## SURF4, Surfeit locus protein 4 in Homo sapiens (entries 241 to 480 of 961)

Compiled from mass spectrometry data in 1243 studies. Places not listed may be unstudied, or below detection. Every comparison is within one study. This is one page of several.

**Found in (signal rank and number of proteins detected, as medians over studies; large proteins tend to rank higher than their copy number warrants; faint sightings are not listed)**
EA.hy926 cells — rank 1300 of 7900 (2 studies, 1200 to 1300)
liver — rank 980 of 4700 (19 studies, middle half 760 to 1300)
MelJuSo cells — rank 1000 of 5000 (2 studies)
T47D cells — rank 990 of 4800 (7 studies, 250 to 3100)
activated CD4+ T cells — rank 850 of 3400 (1 study)
honeycomb cyst airway — rank 860 of 3500 (1 study)
LS180 cells — rank 1500 of 11000 (1 study)
kidney cortex — rank 1000 of 4600 (2 studies, 580 to 1400)
visceral adipose tissue — rank 710 of 2400 (2 studies, 550 to 880)
BJ-5ta cells — rank 1200 of 6400 (1 study)
DLD-1 cells — rank 1100 of 5600 (6 studies, 510 to 2200)
intracellular in epithelial cells (Pseudomonas aeruginosa with Homo sapiens) — rank 960 of 4200 (1 study)
breast — rank 870 of 3500 (4 studies, 680 to 3400)
skeletal muscle fibers — rank 630 of 1800 (3 studies, 600 to 1500)
breast cell lines — rank 720 of 2300 (1 study)
IGROV1 cells — rank 1100 of 5200 (1 study)
olfactory bulb — rank 860 of 3300 (1 study)
H4 cells — rank 1100 of 5100 (1 study)
JHOC-5 cells — rank 1200 of 6900 (2 studies, 610 to 1900)
thyroid gland — rank 960 of 4100 (2 studies, 690 to 1200)
A2780 cells — rank 1300 of 7300 (3 studies, 970 to 1400)
MRC-5 cells (Homo sapiens with Simian adenovirus Y25 with Severe acute respiratory syndrome coronavirus 2) — rank 1200 of 5900 (1 study)
astrocytes — rank 1100 of 4800 (2 studies, 640 to 1500)
iPSC-derived cardiac cells — rank 1300 of 6800 (1 study)
HSC-6 cells — rank 870 of 3200 (1 study)
K562 cells — rank 1200 of 6100 (19 studies, middle half 830 to 1900)
induced neurons — rank 1200 of 5900 (5 studies, 920 to 4000)
NIH:OVCAR-3 cells — rank 1100 of 4900 (1 study)
DKFZ-BT66 cells — rank 1200 of 5700 (1 study)
tumor-associated macrophages — rank 1000 of 4700 (2 studies, 730 to 1400)
MIA PaCa-2 cells — rank 1100 of 5200 (12 studies, middle half 880 to 1800)
induced pluripotent stem cells — rank 1300 of 7300 (17 studies, middle half 880 to 1800)
prostate tumor xenograft — rank 600 of 1500 (1 study)
HFF-1 cells (Homo sapiens with Monkeypox virus) — rank 850 of 3000 (1 study)
fibroblastic foci — rank 800 of 2700 (1 study)
colorectal cancer organoids — rank 1200 of 6300 (2 studies, 400 to 2100)
A673 cells — rank 1200 of 5900 (2 studies, 640 to 1800)
sperm — rank 1100 of 5000 (5 studies, 810 to 2000)
U-87 MG cells — rank 1100 of 5200 (4 studies, 430 to 1600)
granulosa cells — rank 990 of 4000 (4 studies, 470 to 1800)
kidney tubular epithelial cells — rank 1500 of 9200 (1 study)
CD8+ T cells — rank 820 of 2800 (2 studies, 240 to 1400)
coronary artery endothelial cells — rank 870 of 3100 (3 studies, 400 to 1700)
GAMG cells — rank 1300 of 7000 (2 studies, 460 to 2200)
gastric tumor tissue — rank 610 of 1500 (1 study)
AML cells — rank 1200 of 6000 (3 studies, 850 to 1500)
1411H cells — rank 720 of 2100 (1 study)
OVSAHO cells — rank 1100 of 5000 (1 study)
myospheres — rank 790 of 2500 (1 study)
small airway — rank 820 of 2600 (1 study)
U2OS cells — rank 1100 of 4700 (19 studies, middle half 820 to 1800)
adrenal gland — rank 1300 of 6300 (3 studies, 290 to 1400)
MO3.13 cells — rank 790 of 2400 (2 studies, 740 to 830)
blood neutrophils — rank 1000 of 3900 (8 studies, middle half 840 to 1300)
brown adipocytes — rank 890 of 3100 (1 study)
WM239A cells — rank 1400 of 7200 (1 study)
organotypic epidermis — rank 1300 of 6700 (1 study)
pancreatic stellate cells — rank 1000 of 4200 (1 study)
platelets — rank 960 of 3500 (5 studies, 630 to 1300)
aortic smooth muscle cells — rank 1200 of 5300 (1 study)
Flp-In 293 cells — rank 1400 of 7700 (1 study)
OCI-AML2 cells — rank 1200 of 5200 (2 studies, 1100 to 1300)
colon organoids — rank 1200 of 5400 (2 studies, 910 to 1500)
iPSC-derived myoblasts — rank 1200 of 5700 (1 study)
diffuse intrinsic pontine glioma cells — rank 830 of 2600 (1 study)
22Rv1 cells — rank 1200 of 5100 (7 studies, 460 to 3400)
LUHMES cells — rank 1100 of 4700 (2 studies, 520 to 1700)
HFE cells — rank 670 of 1700 (1 study)
esophagus — rank 960 of 3400 (5 studies, 230 to 2500)
HCCLM3 cells — rank 1300 of 5800 (1 study)
MCF10A cells — rank 1300 of 6000 (8 studies, middle half 1000 to 1600)
cancer-associated fibroblasts — rank 1400 of 6700 (2 studies, 480 to 2200)
SK-N-BE(2) cells — rank 1300 of 6600 (2 studies, 1300 to 1400)
SK-OV-3 cells — rank 1200 of 4800 (3 studies, 690 to 1300)
N/TERT-1 keratinocytes — rank 1400 of 6900 (1 study)
NCI-H1568 cells — rank 1400 of 7200 (1 study)
CD34+ bone marrow cells — rank 1100 of 4100 (1 study)
SK-N-BE(2) cells (Homo sapiens with Human alphaherpesvirus 3) — rank 1300 of 5600 (1 study)
H292 cells — rank 690 of 1700 (1 study)
RKO cells — rank 1200 of 5200 (9 studies, middle half 630 to 1400)
A549 cells — rank 1300 of 6300 (25 studies, middle half 860 to 2300)
LN-229 cells — rank 750 of 2000 (2 studies, 200 to 1300)
2102Ep cells — rank 960 of 3200 (1 study)
Ishikawa cells — rank 1300 of 5400 (2 studies, 380 to 2100)
stem cell-derived cardiomyocyte aggregates — rank 1100 of 4000 (1 study)
A549 cells (Homo sapiens with Severe acute respiratory syndrome coronavirus 2) — rank 1000 of 3600 (3 studies, 1000 to 3400)
breast tumor — rank 1100 of 4100 (7 studies, 370 to 3200)
germinal vesicle oocytes — rank 1300 of 6000 (1 study)
epithelium overlying fibroblastic foci — rank 870 of 2500 (1 study)
femoral artery — rank 1000 of 3600 (1 study)
sonicate fluid — rank 910 of 2700 (1 study)
brainstem — rank 1100 of 4000 (1 study)
T-REx-293 cells — rank 1500 of 7100 (2 studies, 1200 to 1700)
CD4+ T cells — rank 1500 of 7700 (3 studies, 700 to 1600)
HAP1 cells — rank 1500 of 7100 (11 studies, middle half 1000 to 2300)
3D bone model — rank 1000 of 3300 (1 study)
PNT1A cells — rank 1300 of 5300 (1 study)
SH-SY5Y cells — rank 1500 of 7500 (13 studies, middle half 1000 to 2700)
Huh7 xenograft tumor (Homo sapiens with Mus musculus) — rank 1200 of 4400 (1 study)
oral squamous cell carcinoma — rank 1200 of 4600 (1 study)
KBM-7 cells — rank 1500 of 7500 (1 study)
ML-2 cells — rank 1400 of 5800 (1 study)
placental villi (Homo sapiens with Zika virus) — rank 1000 of 3200 (1 study)
Tig120 fibroblasts — rank 1000 of 3500 (1 study)
BJ fibroblasts — rank 900 of 2500 (1 study)
pheochromocytoma cells — rank 1100 of 3600 (1 study)
Caco-2 cells (Homo sapiens with Severe acute respiratory syndrome coronavirus 2) — rank 1300 of 5200 (3 studies, 1100 to 4000)
WaGa cells (Homo sapiens with Merkel cell polyomavirus) — rank 1200 of 4200 (1 study)
NB4 cells — rank 1300 of 4900 (2 studies, 1100 to 1400)
bronchial epithelial cells — rank 1200 of 4600 (2 studies, 800 to 1700)
LN-18 cells — rank 860 of 2300 (1 study)
SUM159PT cells — rank 1400 of 5600 (4 studies, 580 to 1700)
HPNE cells — rank 1300 of 4900 (1 study)
ileum — rank 1100 of 3500 (1 study)
chorionic villi — rank 610 of 1100 (2 studies, 390 to 840)
cardiac organoids — rank 1300 of 5200 (2 studies, 780 to 1900)
triple-negative breast cancer cells — rank 870 of 2300 (1 study)
A549 cells (Homo sapiens with Human adenovirus C serotype 5) — rank 1400 of 5600 (1 study)
colon — rank 1200 of 4400 (7 studies, 130 to 2900)
EOL-1 cells — rank 1400 of 5900 (1 study)
THP-1 cells (Homo sapiens with Mycobacterium marinum) — rank 1000 of 3100 (1 study)
cerebral organoids — rank 1400 of 6100 (7 studies, 570 to 3400)
A549 cells (Homo sapiens with Influenza A virus) — rank 1600 of 7100 (4 studies, 1000 to 2300)
BT12 cells — rank 900 of 2400 (1 study)
ileal surface epithelium — rank 600 of 1100 (1 study)
iPSC-derived midbrain dopaminergic neurons — rank 1500 of 6800 (2 studies, 1100 to 2000)
induced regulatory T cells — rank 1100 of 3500 (1 study)
podocytes — rank 960 of 2700 (2 studies, 600 to 1300)
Jurkat cells — rank 1500 of 6700 (12 studies, middle half 830 to 2100)
colorectal adenoma — rank 1400 of 5200 (2 studies, 1100 to 1600)
H4 neuroglioma cells — rank 1100 of 3500 (1 study)
SaOS-2 cells — rank 1400 of 5400 (2 studies, 550 to 2200)
HK-2 cells — rank 1300 of 4600 (2 studies, 1100 to 1400)
A375 cells — rank 1400 of 5800 (15 studies, middle half 890 to 1800)
embryonic stem cells — rank 1600 of 7200 (5 studies, 670 to 4600)
HEK293T cells — rank 1400 of 5600 (34 studies, middle half 800 to 1800)
THP-1 cells — rank 1300 of 4800 (17 studies, middle half 1100 to 2000)
PC-3 and PC-3M cells — rank 980 of 2600 (1 study)
placental villi — rank 1100 of 3200 (1 study)
urinary bladder — rank 1300 of 4600 (1 study)
macrophages — rank 1200 of 3600 (2 studies, 610 to 1700)
hTERT-BJ-5ta fibroblasts — rank 920 of 2300 (1 study)
VM-Cub-1 cells — rank 940 of 2400 (1 study)
SK-BR-3 cells — rank 1300 of 4400 (2 studies, 490 to 2100)
trophoblast stem cells — rank 1400 of 5200 (2 studies, 380 to 2400)
hTERT RPE-1 cells — rank 1600 of 7100 (3 studies, 760 to 3200)
BxPC-3 cells — rank 1100 of 3400 (2 studies, 1100 to 1200)
menstrual blood-derived mesenchymal stem cells — rank 700 of 1300 (1 study)
SIG-M5 cells — rank 1500 of 5800 (1 study)
N/TERT keratinocytes — rank 1300 of 4700 (1 study)
EGI-1 cells — rank 1500 of 5800 (1 study)
alveoli — rank 740 of 1400 (1 study)
myoblasts (Homo sapiens with Zika virus) — rank 1100 of 3300 (1 study)
leukemic stem/progenitor cells — rank 1700 of 7800 (1 study)
CD4+ CAR-T cells — rank 1400 of 5100 (1 study)
mobilized peripheral blood CD34+ cells — rank 1800 of 8300 (1 study)
OE33 cells — rank 1300 of 4600 (2 studies, 740 to 2000)
ACH-3P cells — rank 1000 of 2600 (1 study)
bone marrow stromal cells — rank 1100 of 2800 (2 studies, 720 to 1400)
H226 cells — rank 1100 of 3100 (1 study)
white matter — rank 1200 of 3600 (3 studies, 700 to 3200)
occipital cortex — rank 1200 of 3800 (1 study)
H1688 cells — rank 940 of 2200 (1 study)
IMR-32 cells — rank 1100 of 3200 (1 study)
VCaP cells — rank 1600 of 6300 (2 studies, 830 to 2400)
THP-1 macrophages — rank 1200 of 3200 (9 studies, middle half 920 to 1200)
kidney tubulointerstitium — rank 1700 of 6800 (1 study)
92-1 cells — rank 1100 of 2900 (1 study)
HPAF-II cells — rank 1400 of 4900 (1 study)
chronic lymphocytic leukemia cells — rank 1200 of 3600 (2 studies, 840 to 1700)
telencephalic organoids — rank 1600 of 5900 (1 study)
skin — rank 1100 of 2900 (9 studies, middle half 1000 to 1400)
MDA-MB-231 cells — rank 1400 of 4700 (33 studies, middle half 930 to 2100)
SKM-1 cells — rank 1600 of 6000 (1 study)
H1975 cells — rank 1100 of 3000 (1 study)
MKN cells — rank 980 of 2200 (1 study)
temporal lobe — rank 1300 of 3800 (1 study)
MRC-5 cells — rank 1200 of 3500 (3 studies, 330 to 2100)
cerebellum — rank 1300 of 3700 (3 studies, 1200 to 1400)
temporal artery — rank 1400 of 4200 (1 study)
tumor pericytes — rank 1600 of 5600 (1 study)
lung tumor — rank 1400 of 4700 (5 studies, 630 to 2200)
BT-474 cells — rank 1600 of 5800 (4 studies, 940 to 3200)
UPMD2 cells — rank 1200 of 3200 (1 study)
regulatory T cells — rank 1200 of 3100 (1 study)
Panc-1 cells — rank 1600 of 5900 (7 studies, 530 to 2700)
heart left ventricle — rank 1400 of 4300 (4 studies, 1000 to 2900)
lymphoma cell lines — rank 2000 of 9100 (1 study)
occipital artery — rank 1400 of 4200 (1 study)
neutrophils — rank 1200 of 3200 (3 studies, 500 to 1500)
NCI-H23 cells — rank 1600 of 5400 (2 studies, 1400 to 1700)
Kasumi-1 cells — rank 1600 of 5200 (2 studies, 1300 to 1800)
myocardium — rank 1700 of 6000 (1 study)
NCI-H838 cells — rank 1200 of 3100 (1 study)
teratoma — rank 1300 of 3400 (1 study)
AGS cells — rank 1600 of 5300 (3 studies, 970 to 2100)
cortical organoids — rank 1500 of 4800 (3 studies, 1000 to 2400)
microglia — rank 1900 of 7200 (1 study)
interventricular septum — rank 1600 of 5400 (1 study)
MM.1S cells — rank 1600 of 5600 (6 studies, 560 to 4700)
hCMEC/D3 cells — rank 1600 of 5500 (2 studies, 590 to 2700)
NT2-D1 cells — rank 1500 of 4800 (1 study)
HaCaT cells — rank 1100 of 2500 (5 studies, 530 to 1900)
meningioma — rank 1000 of 2100 (1 study)
metastatic tumor — rank 1000 of 2100 (1 study)
heart — rank 1300 of 3500 (4 studies, 1100 to 1700)
kidney — rank 1400 of 3900 (5 studies, 760 to 1800)
sputum — rank 1000 of 2200 (2 studies, 1000 to 1100)
PLB-985 cells — rank 1700 of 5900 (1 study)
HMEC-1 cells — rank 1300 of 3300 (1 study)
iPSC-derived podocytes — rank 1300 of 3400 (1 study)
Flp-In T-REx 293 cells — rank 2000 of 8300 (1 study)
pleura — rank 1700 of 5500 (1 study)
gastric tumor stroma — rank 880 of 1500 (1 study)
Huh7 cells (Homo sapiens with SARS coronavirus) — rank 1800 of 6500 (1 study)
MDA-MB-415 cells — rank 1400 of 4000 (1 study)
epidermis — rank 1000 of 2100 (2 studies, 850 to 1200)
pancreatic duct-like organoids — rank 1600 of 5200 (2 studies, 510 to 2700)
epiretinal membrane — rank 760 of 1200 (1 study)
epidermal keratinocytes — rank 1300 of 3400 (2 studies, 690 to 1900)
monocytes — rank 1200 of 2900 (2 studies, 720 to 1700)
HCT116 cells — rank 1700 of 5700 (26 studies, middle half 1200 to 2500)
astrocytes (Homo sapiens with Human immunodeficiency virus 1 with Severe acute respiratory syndrome coronavirus 2) — rank 1700 of 5600 (1 study)
MDA-MB-231-LM2 cells — rank 1700 of 5600 (1 study)
MCF7-TR cells — rank 1300 of 3100 (1 study)
ABC-1 cells — rank 1300 of 3300 (1 study)
mature monocyte-derived dendritic cells (Homo sapiens with human herpesvirus 1) — rank 1400 of 3800 (1 study)
astrocytes (Homo sapiens with Severe acute respiratory syndrome coronavirus 2) — rank 1700 of 5600 (1 study)
RPMI-8226 cells — rank 1800 of 6200 (2 studies, 420 to 3200)
pelvis — rank 1700 of 5400 (1 study)
iPSC-derived cardioids — rank 1500 of 4600 (1 study)
iPS cells — rank 1400 of 3800 (4 studies, 1300 to 1600)
coronary artery smooth muscle cells — rank 1400 of 3600 (2 studies, 1300 to 1400)
A549 cells (Homo sapiens with Influenza B virus) — rank 1700 of 5300 (1 study)
OCI-AML3 cells — rank 1500 of 4300 (3 studies, 460 to 1700)
Calu-3 cells (Homo sapiens with Severe acute respiratory syndrome coronavirus 2) — rank 2000 of 7400 (4 studies, 560 to 4200)
UT-7 cells — rank 1800 of 5900 (1 study)
BT-20 cells — rank 1800 of 6000 (2 studies, 580 to 3000)
anus — rank 1200 of 2600 (1 study)
UPMM2 cells — rank 1300 of 3000 (1 study)